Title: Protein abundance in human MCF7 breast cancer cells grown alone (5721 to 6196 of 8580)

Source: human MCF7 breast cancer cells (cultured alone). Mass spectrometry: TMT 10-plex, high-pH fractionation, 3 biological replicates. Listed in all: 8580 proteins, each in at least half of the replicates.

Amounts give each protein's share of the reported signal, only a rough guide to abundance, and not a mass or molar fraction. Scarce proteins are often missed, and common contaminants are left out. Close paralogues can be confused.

Probable RNA-binding protein EIF1AD (EIF1AD)	21 ppm
Serine/threonine-protein phosphatase 2A activator (PPP2R4)	21 ppm
Protein FAM76A (FAM76A)	21 ppm
Protein arginine N-methyltransferase 7 (PRMT7)	21 ppm
Alpha-catulin (CTNNAL1)	21 ppm
N-acetyllactosaminide beta-1,3-N-acetylglucosaminyltransferase 2 (B3GNT2)	21 ppm
Galactose mutarotase (GALM)	21 ppm
Proteasome subunit beta type-10 (PSMB10)	21 ppm
Zinc finger protein 721 (ZNF721)	21 ppm
Transcription factor JunD (JUND)	21 ppm
Rho guanine nucleotide exchange factor 28 (ARHGEF28)	21 ppm
Little elongation complex subunit 1 (ICE1)	21 ppm
BCL2/adenovirus E1B 19 kDa protein-interacting protein 3 (BNIP3)	21 ppm
Metal cation symporter ZIP8 (SLC39A8)	21 ppm
E3 ubiquitin-protein ligase makorin-1 (MKRN1)	21 ppm
RecQ-mediated genome instability protein 2 (RMI2)	21 ppm
Mitochondrial peptide methionine sulfoxide reductase (MSRA)	21 ppm
Translation initiation factor IF-3, mitochondrial (MTIF3)	21 ppm
Pre-mRNA-splicing factor SYF2 (SYF2)	21 ppm
WD repeat-containing protein 13 (WDR13)	21 ppm
FERM domain-containing protein 4A (FRMD4A)	21 ppm
Ubiquilin-2 (UBQLN2)	21 ppm
Tigger transposable element-derived protein 1 (TIGD1)	21 ppm
HAUS augmin-like complex subunit 1 (HAUS1)	21 ppm
Perilipin-2 (PLIN2)	21 ppm
Store-operated calcium entry-associated regulatory factor (SARAF)	21 ppm
FGFR1 oncogene partner 2 (FGFR1OP2)	21 ppm
Urokinase-type plasminogen activator (PLAU)	21 ppm
Cyclic GMP-AMP phosphodiesterase SMPDL3A (SMPDL3A)	21 ppm
Ubiquitin-associated domain-containing protein 2 (UBAC2)	21 ppm
S phase cyclin A-associated protein in the endoplasmic reticulum (SCAPER)	21 ppm
Peptide-N(4)-(N-acetyl-beta-glucosaminyl)asparagine amidase (NGLY1)	21 ppm
Thiamine-triphosphatase (THTPA)	21 ppm
Activin receptor type-1 (ACVR1)	21 ppm
FMR1-interacting protein NUFIP1 (NUFIP1)	21 ppm
Protection of telomeres protein 1 (POT1)	21 ppm
RING finger and SPRY domain-containing protein 1 (RSPRY1)	21 ppm
Mastermind-like protein 1 (MAML1)	21 ppm
Transmembrane protein 26 (TMEM26)	21 ppm
Nucleoredoxin (NXN)	21 ppm
Gem-associated protein 6 (GEMIN6)	21 ppm
Nuclear receptor coactivator 6 (NCOA6)	21 ppm
Lysine-specific demethylase 3A (KDM3A)	21 ppm
Exostosin-2 (EXT2)	21 ppm
Kinesin-like protein KIF18B (KIF18B)	21 ppm
Membrane-bound glycerophospholipid O-acyltransferase 1 (MBOAT1)	21 ppm
60S ribosomal protein L22-like 1 (RPL22L1)	21 ppm
Breast cancer metastasis suppressor 1, isoform CRA_c (BRMS1)	21 ppm
Histone-lysine N-methyltransferase SETMAR (SETMAR)	21 ppm
Zinc finger FYVE domain-containing protein 1 (ZFYVE1)	21 ppm
Differentially expressed in FDCP 6 homolog (DEF6)	21 ppm
Cathepsin Z (CTSZ)	21 ppm
Tumor necrosis factor receptor type 1-associated DEATH domain protein (TRADD)	21 ppm
Protein Niban 1 (NIBAN1)	21 ppm
DNA-directed RNA polymerase III subunit RPC6 (POLR3F)	21 ppm
Androgen-induced gene 1 protein (AIG1)	21 ppm
Keratinocyte differentiation factor 1 (KDF1)	21 ppm
DNA polymerase zeta catalytic subunit (REV3L)	21 ppm
Intraflagellar transport protein 22 homolog (IFT22)	21 ppm
Lambda-crystallin homolog (CRYL1)	21 ppm
Ubiquinone biosynthesis O-methyltransferase, mitochondrial (COQ3)	21 ppm
Myocyte-specific enhancer factor 2D (MEF2D)	21 ppm
Zinc finger HIT domain-containing protein 1 (ZNHIT1)	21 ppm
Protein FAM73A (FAM73A)	21 ppm
Solute carrier family 67 member A1 (SLC67A1)	21 ppm
Protein disulfide isomerase CRELD1 (CRELD1)	21 ppm
Fanconi anemia group A protein (FANCA)	21 ppm
ATPase family AAA domain-containing protein 3B (ATAD3B)	21 ppm
Protein SCO2 homolog, mitochondrial (SCO2)	21 ppm
Phosphatidylcholine transfer protein (PCTP)	21 ppm
Tetratricopeptide repeat protein 12 (TTC12)	21 ppm
WD repeat-containing protein 41 (WDR41)	20 ppm
Protein MTSS 2 (MTSS2)	20 ppm
Metal transporter CNNM2 (CNNM2)	20 ppm
ORC ubiquitin ligase 1 (OBI1)	20 ppm
Protein BANP (BANP)	20 ppm
Zinc finger protein 624 (ZNF624)	20 ppm
Transcription initiation factor IIA subunit 2 (GTF2A2)	20 ppm
Calcium-binding protein 39-like (CAB39L)	20 ppm
Cytochrome c oxidase subunit 7C, mitochondrial (COX7C)	20 ppm
Ubiquitin-conjugating enzyme E2 J1 (UBE2J1)	20 ppm
Mitochondrial import inner membrane translocase subunit Tim17-A (TIMM17A)	20 ppm
GATOR2 complex protein WDR24 (WDR24)	20 ppm
ER degradation-enhancing alpha-mannosidase-like protein 2 (EDEM2)	20 ppm
Calcyphosin (CAPS)	20 ppm
Small RNA 2'-O-methyltransferase (HENMT1)	20 ppm
Ribosyldihydronicotinamide dehydrogenase [quinone] (NQO2)	20 ppm
Probable fibrosin-1 (FBRS)	20 ppm
Transcriptional enhancer factor TEF-5 (TEAD3)	20 ppm
Cytochrome c oxidase assembly protein COX14 (COX14)	20 ppm
Rho guanine nucleotide exchange factor 26 (ARHGEF26)	20 ppm
Zinc finger protein 787 (ZNF787)	20 ppm
Protein diaphanous homolog 3 (DIAPH3)	20 ppm
Exostosin-like 2 (EXTL2)	20 ppm
BRCA1-associated RING domain protein 1 (BARD1)	20 ppm
Beta-arrestin-2 (ARRB2)	20 ppm
Misshapen-like kinase 1 (MINK1)	20 ppm
Asparagine synthetase domain-containing protein 1 (ASNSD1)	20 ppm
C1GALT1-specific chaperone 1 (C1GALT1C1)	20 ppm
Nuclear respiratory factor 1 (NRF1)	20 ppm
Low-density lipoprotein receptor-related protein 8 (LRP8)	20 ppm
EH domain-containing protein 2 (EHD2)	20 ppm
Dihydropteridine reductase (QDPR)	20 ppm
Proline-rich protein 36 (PRR36)	20 ppm
Golgi membrane protein 1 (GOLM1)	20 ppm
Angiogenic factor with G patch and FHA domains 1 (AGGF1)	20 ppm
HAUS augmin-like complex subunit 7 (HAUS7)	20 ppm
Cytoplasmic tRNA 2-thiolation protein 1 (CTU1)	20 ppm
Transcriptional enhancer factor TEF-1 (TEAD1)	20 ppm
WD repeat-containing protein 35 (WDR35)	20 ppm
Centromere protein K (CENPK)	20 ppm
Ubiquitin carboxyl-terminal hydrolase 40 (USP40)	20 ppm
BTB/POZ domain-containing protein KCTD15 (KCTD15)	20 ppm
Centrosomal protein of 76 kDa (CEP76)	20 ppm
Protein phosphatase 1 regulatory subunit 16A (PPP1R16A)	20 ppm
Methenyltetrahydrofolate synthase domain-containing protein (MTHFSD)	20 ppm
Phosphatidylcholine:ceramide cholinephosphotransferase 1 (SGMS1)	20 ppm
REST corepressor 3 (RCOR3)	20 ppm
E3 ubiquitin-protein ligase KCMF1 (KCMF1)	20 ppm
SUZ RNA-binding domain-containing (SZRD1)	20 ppm
Mitochondrial ribosome-associated GTPase 2 (MTG2)	20 ppm
Calcium-transporting ATPase type 2C member 2 (ATP2C2)	20 ppm
Phospholipid-transporting ATPase IC (ATP8B1)	20 ppm
TIMELESS-interacting protein (TIPIN)	20 ppm
Adrenocortical dysplasia protein homolog (ACD)	20 ppm
PDZ and LIM domain protein 4 (PDLIM4)	20 ppm
Mitogen-activated protein kinase 13 (MAPK13)	20 ppm
SUN domain-containing ossification factor (SUCO)	20 ppm
Tripartite motif-containing protein 59 (TRIM59-IFT80)	20 ppm
Transmembrane protein 11, mitochondrial (TMEM11)	20 ppm
FLYWCH-type zinc finger-containing protein 1 (FLYWCH1)	20 ppm
Histone chaperone ASF1B (ASF1B)	20 ppm
Probable ATP-dependent RNA helicase DDX43 (DDX43)	20 ppm
Cysteine-rich PDZ-binding protein (CRIPT)	20 ppm
Glutamyl-tRNA(Gln) amidotransferase subunit C, mitochondrial (H0YIV9)	20 ppm
Polypeptide N-acetylgalactosaminyltransferase 1 (GALNT1)	20 ppm
5-taurinomethyluridine-[tRNA] synthase subunit GTPB3, mitochondrial (GTPBP3)	20 ppm
Endonuclease G, mitochondrial (ENDOG)	20 ppm
Poly [ADP-ribose] polymerase (PARP10)	20 ppm
Large ribosomal subunit protein bL35m (MRPL35)	20 ppm
Progesterone receptor (PGR)	20 ppm
Pleckstrin homology-like domain family A member 3 (PHLDA3)	20 ppm
BTB/POZ domain-containing adapter for CUL3-mediated RhoA degradation protein 3 (KCTD10)	20 ppm
Peroxisomal membrane protein PEX16 (PEX16)	20 ppm
Prostaglandin E synthase (PTGES)	20 ppm
TBC1 domain family member 17 (TBC1D17)	20 ppm
CDK2-associated and cullin domain-containing protein 1 (CACUL1)	20 ppm
ERI1 exoribonuclease 3 (ERI3)	20 ppm
Tetraspanin-14 (TSPAN14)	20 ppm
Protein kintoun (DNAAF2)	20 ppm
Histone H2A type 2-A (H2AC18)	20 ppm
Dolichol-phosphate mannosyltransferase subunit 3 (DPM3)	20 ppm
Glutathione S-transferase C-terminal domain-containing protein (GSTCD)	20 ppm
Sodium-dependent phosphate transporter 2 (SLC20A2)	20 ppm
Protein RER1 (RER1)	20 ppm
Trinucleotide repeat-containing gene 6A protein (TNRC6A)	20 ppm
Nectin-1 (NECTIN1)	19 ppm
N-acetyltransferase ESCO1 (ESCO1)	19 ppm
Leucine-rich repeat-containing protein 20 (LRRC20)	19 ppm
RNA polymerase II-associated protein 1 (RPAP1)	19 ppm
Zinc finger CCHC-type and RNA-binding motif-containing protein 1 (ZCRB1)	19 ppm
Inositol 1,4,5-trisphosphate receptor-interacting protein (ITPRIP)	19 ppm
Mitotic-spindle organizing protein 2B (MZT2B)	19 ppm
Centromere protein I (CENPI)	19 ppm
Ribonuclease P protein subunit p25-like protein (RPP25L)	19 ppm
H/ACA ribonucleoprotein complex non-core subunit NAF1 (NAF1)	19 ppm
Protein SYS1 homolog (SYS1)	19 ppm
CMP-sialic acid transporter (SLC35A1)	19 ppm
E3 ubiquitin-protein ligase RING2 (RNF2)	19 ppm
ATP-dependent DNA helicase Q4 (RECQL4)	19 ppm
Beta-1,3-glucosyltransferase (B3GLCT)	19 ppm
Oligosaccharyltransferase complex subunit OSTC (OSTC)	19 ppm
Dol-P-Glc:Glc(2)Man(9)GlcNAc(2)-PP-Dol alpha-1,2-glucosyltransferase (ALG10)	19 ppm
Thioredoxin domain-containing protein 11 (TXNDC11)	19 ppm
Sorting nexin-11 (SNX11)	19 ppm
Centrosomal protein of 44 kDa (CEP44)	19 ppm
cGMP-specific 3',5'-cyclic phosphodiesterase (PDE5A)	19 ppm
DNA endonuclease RBBP8 (RBBP8)	19 ppm
Neuropeptide Y receptor type 1 (NPY1R)	19 ppm
Pantothenate kinase 2, mitochondrial (PANK2)	19 ppm
Mitochondrial import inner membrane translocase subunit Tim8 B (TIMM8B)	19 ppm
Butyrophilin subfamily 2 member A1 (BTN2A1)	19 ppm
Transmembrane and coiled-coil domains protein 1 (TMCC1)	19 ppm
Zinc finger protein 286A (ZNF286A)	19 ppm
Fanconi anemia core complex-associated protein 100 (FAAP100)	19 ppm
Ubiquitin carboxyl-terminal hydrolase 30 (USP30)	19 ppm
Keratin, type II cytoskeletal 8 (KRT8)	19 ppm
Protein C1orf43 (C1orf43)	19 ppm
FHF complex subunit HOOK-interacting protein 2B (FHIP2B)	19 ppm
E3 ubiquitin-protein ligase PDZRN3 (PDZRN3)	19 ppm
Ras and EF-hand domain-containing protein (RASEF)	19 ppm
Cytochrome c oxidase subunit 7B, mitochondrial (COX7B)	19 ppm
SH3 and multiple ankyrin repeat domains protein 2 (SHANK2)	19 ppm
Transmembrane and ubiquitin-like domain-containing protein 1 (TMUB1)	19 ppm
Phosphatidate phosphatase LPIN1 (LPIN1)	19 ppm
Retinoic acid receptor gamma (RARG)	19 ppm
Epsin-3 (EPN3)	19 ppm
39S ribosomal protein L42, mitochondrial (MRPL42)	19 ppm
Coiled-coil domain-containing protein 127 (CCDC127)	19 ppm
Transcription factor IIIA (GTF3A)	19 ppm
Zinc finger C3H1 domain-containing protein (ZFC3H1)	19 ppm
Probable glutathione peroxidase 8 (GPX8)	19 ppm
Transmembrane protein 186 (TMEM186)	19 ppm
Transcription initiation factor TFIID subunit 10 (TAF10)	19 ppm
Transcription factor SOX-2 (SOX2)	19 ppm
Prominin-2 (PROM2)	19 ppm
Zinc finger and BTB domain-containing protein 7B (ZBTB7B)	19 ppm
Rap guanine nucleotide exchange factor 1 (RAPGEF1)	19 ppm
Cell cycle checkpoint protein RAD1 (RAD1)	19 ppm
ATP-dependent (S)-NAD(P)H-hydrate dehydratase (NAXD)	19 ppm
Baculoviral IAP repeat-containing protein 2 (BIRC2)	19 ppm
Oxysterol-binding protein 2 (OSBP2)	19 ppm
Junction-mediating and -regulatory protein (JMY)	19 ppm
Protein MIR1199 (MIR1199)	19 ppm
Zinc finger X-chromosomal protein (ZFX)	19 ppm
Zinc finger protein 724 (ZNF724)	19 ppm
Homeobox and leucine zipper protein Homez (HOMEZ)	19 ppm
E3 ubiquitin-protein ligase RNF10 (RNF10)	19 ppm
Interferon-related developmental regulator 2 (IFRD2)	19 ppm
Type 1 phosphatidylinositol 4,5-bisphosphate 4-phosphatase (PIP4P1)	19 ppm
Regulator of G-protein signaling 19 (RGS19)	19 ppm
Zinc finger protein 143 (ZNF143)	19 ppm
Ribonuclease P protein subunit p14 (RPP14)	19 ppm
Cytohesin-1 (CYTH1)	19 ppm
GDP-D-glucose phosphorylase 1 (GDPGP1)	19 ppm
Small integral membrane protein 12 (SMIM12)	19 ppm
Transcription factor Sp2 (SP2)	19 ppm
MANSC domain-containing protein 1 (MANSC1)	19 ppm
TGF-beta receptor type-2 (TGFBR2)	19 ppm
Gamma-adducin (ADD3)	19 ppm
Solute carrier organic anion transporter family member 4A1 (SLCO4A1)	19 ppm
UV radiation resistance-associated gene protein (UVRAG)	19 ppm
Cytoplasmic polyadenylation element-binding protein 2 (CPEB2)	19 ppm
Mediator of RNA polymerase II transcription subunit 10 (MED10)	19 ppm
Protein FAM133B (FAM133B)	19 ppm
Calcineurin subunit B type 1 (PPP3R1)	19 ppm
DDB1- and CUL4-associated factor 4 (DCAF4)	19 ppm
Dual specificity protein phosphatase 23 (DUSP23)	19 ppm
Bcl-2-like protein 12 (BCL2L12)	19 ppm
Protein cordon-bleu (COBL)	19 ppm
Spermatogenesis-associated protein 13 (SPATA13)	18 ppm
Cell cycle checkpoint control protein RAD9A (RAD9A)	18 ppm
WASH complex subunit 3 (WASHC3)	18 ppm
Breast cancer anti-estrogen resistance protein 3 (BCAR3)	18 ppm
General transcription factor II-I repeat domain-containing protein 1 (GTF2IRD1)	18 ppm
PRELI domain containing protein 3B (PRELID3B)	18 ppm
Short transient receptor potential channel 4-associated protein (TRPC4AP)	18 ppm
mRNA-decapping enzyme 1B (DCP1B)	18 ppm
Rap1 GTPase-activating protein 1 (RAP1GAP)	18 ppm
Transcription factor E2F4 (E2F4)	18 ppm
Intersex-like (Drosophila) (IXL)	18 ppm
Golgi SNAP receptor complex member 2 (GOSR2)	18 ppm
Cytosolic iron-sulfur assembly component 2A (CIAO2A)	18 ppm
Ubiquitin-associated protein 1 (UBAP1)	18 ppm
Endothelial cell-selective adhesion molecule (ESAM)	18 ppm
Ceramide synthase 6 (CERS6)	18 ppm
Fas apoptotic inhibitory molecule 1 (FAIM)	18 ppm
Ribosome assembly protein METTL17, mitochondrial (METTL17)	18 ppm
Acyl-CoA-binding domain-containing protein 7 (ACBD7)	18 ppm
Nurim (NRM)	18 ppm
Bcl2-associated agonist of cell death (BAD)	18 ppm
Protein MANBAL (MANBAL)	18 ppm
P2X purinoceptor 4 (P2RX4)	18 ppm
Sorting nexin-13 (SNX13)	18 ppm
STAGA complex 65 subunit gamma (SUPT7L)	18 ppm
E3 SUMO-protein ligase NSE2 (NSMCE2)	18 ppm
tRNA wybutosine-synthesizing protein 4 (LCMT2)	18 ppm
High mobility group protein HMGI-C (HMGA2)	18 ppm
Serine protease HTRA2, mitochondrial (HTRA2)	18 ppm
Molybdate-anion transporter (MFSD5)	18 ppm
Inhibitor of growth protein 1 (ING1)	18 ppm
Molybdenum cofactor biosynthesis protein 1 (MOCS1)	18 ppm
COMM domain-containing protein 4 (COMMD4)	18 ppm
Protein Daple (CCDC88C)	18 ppm
Cytochrome P450 4F11 (CYP4F11)	18 ppm
GMP reductase 1 (GMPR)	18 ppm
KH homology domain-containing protein 4 (KHDC4)	18 ppm
FUN14 domain-containing protein 1 (FUNDC1)	18 ppm
Protein-tyrosine sulfotransferase 1 (TPST1)	18 ppm
Phosphomannomutase 1 (PMM1)	18 ppm
Embigin (EMB)	18 ppm
Cytokine receptor-like factor 3 (CRLF3)	18 ppm
UPF0415 protein C7orf25 (C7orf25)	18 ppm
RNA-binding protein MEX3D (MEX3D)	18 ppm
Transcription factor E3 (TFE3)	18 ppm
ATP-dependent DNA helicase DDX11 (DDX11)	18 ppm
SIN3-HDAC complex-associated factor (SINHCAF)	18 ppm
Methyltransferase-like protein 8 (METTL8)	18 ppm
Maternal embryonic leucine zipper kinase (MELK)	18 ppm
WD repeat-containing protein 7 (WDR7)	18 ppm
AP-1 complex subunit sigma-3 (AP1S3)	18 ppm
Proline-rich transmembrane protein 3 (PRRT3)	18 ppm
tRNA wybutosine-synthesizing protein 3 homolog (TYW3)	18 ppm
Protein C-mannosyl-transferase DPY19L3 (DPY19L3)	18 ppm
Bridge-like lipid transfer protein family member 1 (BLTP1)	18 ppm
Intraflagellar transport protein 81 homolog (IFT81)	18 ppm
Pyridine nucleotide-disulfide oxidoreductase domain-containing protein 2 (PYROXD2)	18 ppm
E3 ISG15--protein ligase HERC5 (HERC5)	18 ppm
Cell division cycle-associated protein 3 (CDCA3)	18 ppm
Calsyntenin-1 (CLSTN1)	18 ppm
Fermitin family homolog 1 (FERMT1)	18 ppm
NTF2-related export protein 1 (NXT1)	18 ppm
NADH-ubiquinone oxidoreductase chain 5 (MT-ND5)	18 ppm
E3 ubiquitin-protein ligase RNF149 (RNF149)	18 ppm
Calpain-15 (CAPN15)	18 ppm
Biogenesis of lysosome-related organelles complex 1 subunit 4 (BLOC1S4)	18 ppm
Seizure 6-like protein 2 (SEZ6L2)	18 ppm
DENN domain-containing protein 4B (DENND4B)	18 ppm
Diacylglycerol kinase epsilon (DGKE)	18 ppm
BolA-like protein 3 (BOLA3)	18 ppm
G protein pathway suppressor 2 (GPS2)	18 ppm
Tripartite motif-containing protein 5 (TRIM5)	18 ppm
Coiled-coil domain-containing protein 117 (CCDC117)	18 ppm
Zinc finger protein 746 (ZNF746)	18 ppm
Intraflagellar transport protein 122 homolog (IFT122)	18 ppm
Leucine zipper putative tumor suppressor 2 (LZTS2)	18 ppm
Protein fem-1 homolog B (FEM1B)	18 ppm
C2 domain-containing protein 2 (C2CD2)	18 ppm
Coiled-coil domain-containing protein 32 (CCDC32)	18 ppm
YEATS domain-containing protein 2 (YEATS2)	18 ppm
Shugoshin 1 (SGO1)	18 ppm
Oxysterol-binding protein-related protein 5 (OSBPL5)	18 ppm
Mesoderm induction early response protein 1 (MIER1)	18 ppm
Zinc finger protein 22 (ZNF22)	18 ppm
Bone marrow stromal antigen 2 (BST2)	18 ppm
Methylmalonyl-CoA epimerase, mitochondrial (MCEE)	18 ppm
CUE domain-containing protein 2 (CUEDC2)	18 ppm
Transmembrane protein 104 (TMEM104)	18 ppm
Transforming growth factor beta-1 proprotein (TGFB1)	18 ppm
PHD finger protein 12 (PHF12)	18 ppm
Copper homeostasis protein cutC homolog (CUTC)	18 ppm
BLOC-1-related complex subunit 6 (BORCS6)	18 ppm
Rho-related GTP-binding protein RhoD (RHOD)	18 ppm
RalBP1-associated Eps domain-containing protein 2 (REPS2)	18 ppm
GDP-fucose transporter 1 (SLC35C1)	18 ppm
Dickkopf-related protein 1 (DKK1)	18 ppm
Methionine synthase reductase (MTRR)	18 ppm
DnaJ homolog subfamily C member 17 (DNAJC17)	18 ppm
Guided entry of tail-anchored proteins factor 1 (GET1)	18 ppm
KAT8 regulatory NSL complex subunit 3 (KANSL3)	18 ppm
Succinate dehydrogenase [ubiquinone] cytochrome b small subunit, mitochondrial (SDHD)	18 ppm
Centromere protein N (CENPN)	18 ppm
Reactive oxygen species modulator 1 (ROMO1)	18 ppm
Cell cycle checkpoint protein RAD17 (RAD17)	18 ppm
Histone deacetylase 7 (HDAC7)	18 ppm
Polyadenylate-binding protein-interacting protein 2B (PAIP2B)	18 ppm
Snurportin-1 (SNUPN)	18 ppm
Ubiquitin domain-containing protein 2 (UBTD2)	18 ppm
Alpha-mannosidase 2C1 (MAN2C1)	18 ppm
tRNA wybutosine-synthesizing protein 2 homolog (TRMT12)	18 ppm
GDP-Man:Man(3)GlcNAc(2)-PP-Dol alpha-1,2-mannosyltransferase (ALG11)	18 ppm
E3 ubiquitin-protein ligase RNF216 (RNF216)	17 ppm
Eukaryotic translation initiation factor 5A-2 (EIF5A2)	17 ppm
FERM domain-containing protein 6 (FRMD6)	17 ppm
HLA class I histocompatibility antigen, B alpha chain (HLA-B)	17 ppm
Mediator of RNA polymerase II transcription subunit 21 (MED21)	17 ppm
Diphthine methyltransferase (DPH7)	17 ppm
Podocalyxin-like protein 2 (PODXL2)	17 ppm
Optic atrophy 3 protein (OPA3)	17 ppm
RE1-silencing transcription factor (REST)	17 ppm
NADPH-dependent 3-demethoxyubiquinone 3-hydroxylase, mitochondrial (COQ7)	17 ppm
Zinc finger protein 703 (ZNF703)	17 ppm
Nuclear factor of activated T-cells 5 (NFAT5)	17 ppm
Microtubule cross-linking factor 1 (MTCL1)	17 ppm
Large ribosomal subunit protein mL52 (MRPL52)	17 ppm
Biogenesis of lysosome-related organelles complex 1 subunit 3 (BLOC1S3)	17 ppm
Charged multivesicular body protein 4c (CHMP4C)	17 ppm
Dihydropyrimidine dehydrogenase [NADP(+)] (DPYD)	17 ppm
m7GpppN-mRNA hydrolase (DCP2)	17 ppm
FAD-linked sulfhydryl oxidase ALR (GFER)	17 ppm
Actin filament-associated protein 1 (AFAP1)	17 ppm
Reticulophagy regulator 3 (RETREG3)	17 ppm
Glucocorticoid receptor (NR3C1)	17 ppm
1-phosphatidylinositol 3-phosphate 5-kinase (PIKFYVE)	17 ppm
Intraflagellar transport protein 27 homolog (IFT27)	17 ppm
Phosphatidylinositol 5-phosphate 4-kinase type-2 beta (PIP4K2B)	17 ppm
Mitochondrial 10-formyltetrahydrofolate dehydrogenase (ALDH1L2)	17 ppm
Mitogen-activated protein kinase kinase kinase 4 (MAP3K4)	17 ppm
Teneurin-3 (TENM3)	17 ppm
Translocator protein (TSPO)	17 ppm
Biogenesis of lysosome-related organelles complex 1 subunit 2 (BLOC1S2)	17 ppm
Glial fibrillary acidic protein (GFAP)	17 ppm
Transmembrane protein 164 (TMEM164)	17 ppm
Zinc finger protein 462 (ZNF462)	17 ppm
E3 ubiquitin-protein ligase Hakai (CBLL1)	17 ppm
Leucine-, glutamate- and lysine-rich protein 1 (LEKR1)	17 ppm
Protein C10 (C12orf57)	17 ppm
Zinc finger protein 629 (ZNF629)	17 ppm
Zinc finger and BTB domain-containing protein 10 (ZBTB10)	17 ppm
SKA complex subunit 1 (SKA1)	17 ppm
Receptor-type tyrosine-protein phosphatase gamma (PTPRG)	17 ppm
Cytochrome c oxidase assembly factor 5 (COA5)	17 ppm
Intraflagellar transport protein 25 homolog (IFT25)	17 ppm
snRNA-activating protein complex subunit 3 (SNAPC3)	17 ppm
Structure-specific endonuclease subunit EME1 (EME1)	17 ppm
Abnormal spindle-like microcephaly-associated protein (ASPM)	17 ppm
Phosducin-like protein (PDCL)	17 ppm
Zinc transporter ZIP11 (SLC39A11)	17 ppm
CD320 antigen (CD320)	17 ppm
M-phase inducer phosphatase 2 (CDC25B)	17 ppm
Kinesin-associated protein 3 (KIFAP3)	17 ppm
Zinc finger and BTB domain-containing protein 9 (ZBTB9)	17 ppm
Vesicle-trafficking protein SEC22a (SEC22A)	17 ppm
EKC/KEOPS complex subunit TPRKB (TPRKB)	17 ppm
Small ribosomal subunit protein mS37 (CHCHD1)	17 ppm
Gamma-secretase subunit APH-1A (APH1A)	17 ppm
F-box only protein 30 (FBXO30)	17 ppm
UPF0449 protein C19orf25 (C19orf25)	17 ppm
Uncharacterized protein C6orf47 (C6orf47)	17 ppm
RAB6-interacting golgin (GORAB)	17 ppm
Ribonucleoprotein PTB-binding 2 (RAVER2)	17 ppm
Dystrobrevin alpha (DTNA)	17 ppm
Sorting nexin-29 (SNX29)	17 ppm
Synaptojanin-2 (SYNJ2)	17 ppm
Mediator of RNA polymerase II transcription subunit 7 (MED7)	17 ppm
Dynein light chain Tctex-type 1 (DYNLT1)	17 ppm
Abl interactor 2 (ABI2)	17 ppm
Beta-1,4 N-acetylgalactosaminyltransferase 1 (B4GALNT1)	17 ppm
Cell adhesion molecule 1 (CADM1)	17 ppm
Ral guanine nucleotide dissociation stimulator-like 2 (RGL2)	17 ppm
Ankyrin repeat domain-containing protein 39 (ANKRD39)	17 ppm
ATP-binding cassette sub-family C member 4 (ABCC4)	17 ppm
H/ACA ribonucleoprotein complex subunit 3 (NOP10)	17 ppm
E3 ubiquitin-protein ligase MSL2 (MSL2)	17 ppm
ATP-binding cassette sub-family C member 10 (ABCC10)	17 ppm
Homeodomain-interacting protein kinase 1 (HIPK1)	17 ppm
LIM homeobox transcription factor 1-beta (LMX1B)	17 ppm
B-cell lymphoma 3 protein (BCL3)	17 ppm
Iron-sulfur cluster assembly 2 homolog, mitochondrial (ISCA2)	17 ppm
U5 small nuclear ribonucleoprotein TSSC4 (TSSC4)	17 ppm
B-cell CLL/lymphoma 7 protein family member C (BCL7C)	17 ppm
Two pore channel protein 1 (TPCN1)	17 ppm
Small VCP/p97-interacting protein (SVIP)	17 ppm
LysM and putative peptidoglycan-binding domain-containing protein 2 (LYSMD2)	17 ppm
CD109 antigen (CD109)	17 ppm
Xylosyltransferase 2 (XYLT2)	17 ppm
Large ribosomal subunit protein mL51 (MRPL51)	17 ppm
Unconventional myosin-X (MYO10)	17 ppm
COMM domain-containing protein 7 (COMMD7)	17 ppm
Glucose-6-phosphate exchanger SLC37A4 (SLC37A4)	17 ppm
Peptidyl-prolyl cis-trans isomerase FKBP14 (FKBP14)	17 ppm
Sororin (CDCA5)	17 ppm
Matrix-remodeling-associated protein 7 (MXRA7)	17 ppm
Uncharacterized protein C6orf132 (C6orf132)	17 ppm
Protocadherin alpha-6 (PCDHA6)	17 ppm
BTB/POZ domain-containing protein KCTD18 (KCTD18)	17 ppm
Caveolae-associated protein 2 (CAVIN2)	17 ppm
Protein FAM76B (FAM76B)	17 ppm
Histamine N-methyltransferase (HNMT)	17 ppm
Retinoic acid receptor RXR-beta (RXRB)	17 ppm
Nuclear receptor-binding factor 2 (NRBF2)	17 ppm
Tectonin beta-propeller repeat-containing protein 2 (TECPR2)	17 ppm
Guanine nucleotide exchange protein SMCR8 (SMCR8)	17 ppm
Large ribosomal subunit protein uL18m (MRPL18)	16 ppm
Protein O-linked-mannose beta-1,4-N-acetylglucosaminyltransferase 2 (POMGNT2)	16 ppm
BCL-6 corepressor (BCOR)	16 ppm
2-oxoglutarate and iron-dependent oxygenase domain-containing protein 3 (OGFOD3)	16 ppm
DNA-directed RNA polymerases I, II, and III subunit RPABC5 (POLR2L)	16 ppm
Signal peptide peptidase-like 2B (SPPL2B)	16 ppm
Ubiquitin carboxyl-terminal hydrolase 33 (USP33)	16 ppm
Transcription initiation factor TFIID subunit 9 (TAF9)	16 ppm
Lysosomal-associated transmembrane protein 4A (LAPTM4A)	16 ppm
Capping protein-inhibiting regulator of actin dynamics (CRACD)	16 ppm
Dymeclin (DYM)	16 ppm
Killer cell lectin-like receptor subfamily G member 2 (KLRG2)	16 ppm
Serine/threonine-protein phosphatase PP1-gamma catalytic subunit (PPP1CC)	16 ppm
BET1 homolog (BET1)	16 ppm
Phospholipase D2 (PLD2)	16 ppm
Upstream stimulatory factor 1 (USF1)	16 ppm
BRD4-interacting chromatin-remodeling complex-associated protein (BICRA)	16 ppm
COX18 protein (COX18)	16 ppm
Phosphatidylinositol-glycan biosynthesis class X protein (PIGX)	16 ppm
Acyl-CoA:lysophosphatidylglycerol acyltransferase 1 (LPGAT1)	16 ppm
Retrotransposon Gag-like protein 8C (RTL8C)	16 ppm
Chromobox protein homolog 6 (CBX6)	16 ppm
Oxysterol-binding protein-related protein 6 (OSBPL6)	16 ppm